# MACF1 – Microtubule actin crosslinking factor 1, Bos taurus

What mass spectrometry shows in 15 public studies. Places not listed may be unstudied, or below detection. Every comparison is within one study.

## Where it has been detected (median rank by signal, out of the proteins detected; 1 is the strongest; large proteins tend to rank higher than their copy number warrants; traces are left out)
- rumen epithelium  #19 of 3000 (1 study)
- arcuate nucleus  #33 of 4300 (1 study)
- kidney  #290 of 5200 (1 study)
- MDBK cells  #380 of 3100 (1 study)
- MDBK cells (Bos taurus with Caprine alphaherpesvirus 1)  #420 of 3100 (1 study)
- granulosa cells  #480 of 4100 (1 study)
- anterior pituitary  #650 of 3800 (1 study)
- blastocyst  #520 of 2200 (2 studies, 180 to 850)
- testis  #890 of 4400 (1 study)
- submandibular gland  #2000 of 3100 (1 study)
- myoblasts  #2800 of 4800 (1 study)

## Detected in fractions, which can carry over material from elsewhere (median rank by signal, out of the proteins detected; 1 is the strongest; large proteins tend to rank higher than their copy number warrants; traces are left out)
- rod outer segments, membranes  #500 of 2900 (1 study)

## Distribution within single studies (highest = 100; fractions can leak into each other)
- blastocyst 100, 8-12 cell embryo 10

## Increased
- blastocyst vs 8-12 cell stage — pools of 4 in vivo-developed embryos from Holstein donor cows — 6.4x (n=4)
- conventional differentiation medium vs undifferentiated myoblasts in myoblast medium — primary bovine myoblast lines derived from skeletal muscle and expanded in culture — 1.9x (n=2)

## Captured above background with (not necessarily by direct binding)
- anti-alpha4s pull-down vs OX8 control antibody pull-down — immunoprecipitates from bovine testis — 12x (n=4)

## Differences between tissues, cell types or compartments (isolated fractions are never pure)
- outer cortex region 1 vs outer cortex region 2 — insoluble fraction of lens cortex fiber cells from bovine lenses — 3.7x higher (n=4)